== Rattus norvegicus Large ribosomal subunit protein eL14 (Rpl14) ==

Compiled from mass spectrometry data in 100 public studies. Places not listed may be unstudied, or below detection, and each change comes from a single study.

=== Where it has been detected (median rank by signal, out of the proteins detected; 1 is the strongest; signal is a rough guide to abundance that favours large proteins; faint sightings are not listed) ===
  INS-1 cells  no. 130 of 5000 (1 study)
  cultured neuronal cells  no. 180 of 6300 (1 study)
  submandibular gland  no. 160 of 4700 (1 study)
  atrial cardiomyocytes  no. 200 of 4400 (1 study)
  oligodendrocyte precursor cells  no. 180 of 3400 (1 study)
  INS-1E cells  no. 250 of 6300 (2 studies, 89 to 420)
  R28 cells  no. 240 of 4200 (1 study)
  glomerulus  no. 300 of 6200 (1 study)
  spleen  no. 190 of 2600 (1 study)
  thymus  no. 240 of 3800 (1 study)
  blood  no. 150 of 1400 (1 study)
  RCS cells  no. 240 of 3400 (1 study)
  lung  no. 310 of 5100 (3 studies, 290 to 450)
  bone marrow mesenchymal stromal cells  no. 380 of 7300 (1 study)
  testis  no. 270 of 3000 (4 studies, 200 to 400)
  kidney tubules  no. 380 of 5900 (1 study)
  primary hepatocytes  no. 240 of 2200 (1 study)
  heart primordium  no. 440 of 7200 (1 study)
  liver  no. 330 of 3300 (13 studies, middle half 310 to 810)
  skeletal muscle  no. 300 of 2600 (2 studies, 280 to 330)
  INS-1 832/13 cells  no. 340 of 3200 (1 study)
  prostate  no. 370 of 3900 (1 study)
  periodontal ligament  no. 150 of 600 (1 study)
  liver microtissues  no. 200 of 880 (1 study)
  astrocytes  no. 320 of 2200 (2 studies, 300 to 340)
  primitive heart tube  no. 590 of 7100 (1 study)
  NR8383 cells  no. 440 of 3700 (2 studies, 120 to 750)
  kidney  no. 480 of 4000 (6 studies, 290 to 1100)
  left ventricle  no. 590 of 5400 (1 study)
  cardiomyocytes  no. 480 of 3500 (4 studies, 410 to 510)
  cardiac fibroblasts  no. 430 of 2800 (1 study)
  PC12 cells  no. 490 of 3600 (3 studies, 420 to 490)
  cortical neurons  no. 550 of 3300 (2 studies, 390 to 700)
  C6 cells  no. 320 of 1100 (2 studies, 300 to 330)
  left atrium  no. 770 of 5600 (1 study)
  right atrium  no. 810 of 5700 (1 study)
  skin  no. 320 of 780 (1 study)
  ovary  no. 560 of 2400 (1 study)
  brain  no. 640 of 3100 (8 studies, middle half 620 to 750)
  right ventricle  no. 660 of 3200 (2 studies, 640 to 680)
  muscle  no. 470 of 1400 (1 study)
  neurointermediate lobe of pituitary  no. 1100 of 7400 (2 studies, 910 to 1300)
  heart  no. 820 of 4200 (9 studies, middle half 500 to 1000)
  Sertoli cells  no. 870 of 4400 (1 study)
  medial amygdala  no. 930 of 4500 (1 study)
  tibialis anterior muscle  no. 360 of 640 (1 study)
  frontal cortex  no. 1200 of 5800 (2 studies, 860 to 1500)
  neocortex  no. 960 of 3300 (1 study)
  cochlea  no. 780 of 2000 (1 study)
  spermatids  no. 1100 of 4200 (1 study)
  hippocampus  no. 1200 of 4800 (7 studies, 500 to 2100)
  biotube graft  no. 710 of 1600 (1 study)
  heart left ventricle  no. 1100 of 3400 (3 studies, 710 to 1100)
  lateral septum  no. 1100 of 3800 (1 study)
  cerebral cortex  no. 1300 of 3900 (1 study)
  medial prefrontal cortex  no. 1400 of 4500 (1 study)
  NR8383 macrophages  no. 790 of 1300 (1 study)
  colon  no. 970 of 1800 (1 study)
  spermatocytes  no. 1500 of 4300 (1 study)
  heart ventricle  no. 1100 of 2100 (1 study)
  spinal cord  no. 1800 of 5500 (4 studies, 730 to 3900)
  cardiomyocyte-neuron co-culture  no. 1300 of 2500 (1 study)
  nucleus accumbens  no. 2300 of 5900 (2 studies, 1400 to 3100)
  cerebellar white matter  no. 2600 of 4900 (1 study)
  trigeminal ganglion  no. 2700 of 4800 (1 study)
  cerebellum molecular layer  no. 3400 of 5100 (1 study)

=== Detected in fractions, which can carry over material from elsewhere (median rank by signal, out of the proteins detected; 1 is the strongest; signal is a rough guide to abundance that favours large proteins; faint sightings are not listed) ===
  INS-1E cells, nucleus  no. 52 of 9300 (1 study)
  liver, microsomes  no. 42 of 5400 (1 study)
  INS-1E cells, membranes  no. 61 of 9300 (1 study)
  forebrain, nucleus  no. 80 of 850 (1 study)
  spermatids, manchette  no. 120 of 1700 (1 study)
  INS-1E cells, cytoplasm  no. 250 of 6800 (1 study)
  brain, synaptic vesicles  no. 390 of 3200 (1 study)
  cultured neuronal cells, culture medium  no. 420 of 2900 (1 study)
  right ventricle, mitochondria  no. 430 of 2500 (1 study)
  PC12 cells, culture medium  no. 420 of 1900 (1 study)
  hippocampus, synaptosomes  no. 600 of 2100 (1 study)
  frontal cortex, synaptosomes  no. 1900 of 6700 (1 study)

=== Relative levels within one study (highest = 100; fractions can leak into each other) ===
  liver 100, spleen 73, testis 58, skeletal muscle 54, down to brain 30
  liver 100, testis 85, kidney 60, brain 42
  fractions of INS-1E cells: nucleus 100, membranes 43, whole 32, cytoplasm 20

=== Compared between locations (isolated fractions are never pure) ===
  Rattus norvegicus brain; synaptic vesicle fraction vs synaptosome fraction: 1.7× higher (n=3)
  Rattus norvegicus; brain vs liver: 2.4× lower (n=3)
  Rattus norvegicus INS-1E cells; cytoplasm vs total lysate: 2.1× lower (n=3)
  Rattus norvegicus INS-1E cells; nucleus vs total lysate: 2.7× higher (n=3)
  Rattus norvegicus; kidney vs liver: 1.7× lower (n=3)
  Rattus norvegicus; liver vs brain: 3.2× higher (n=8, technical repeats)
  Rattus norvegicus; lung vs kidney: 1.6× lower (n=4)
  Rattus norvegicus; skeletal muscle vs liver, both fresh frozen: 2.7× lower (n=4)
  Rattus norvegicus; testis vs liver, both fresh frozen: 1.9× lower (n=4)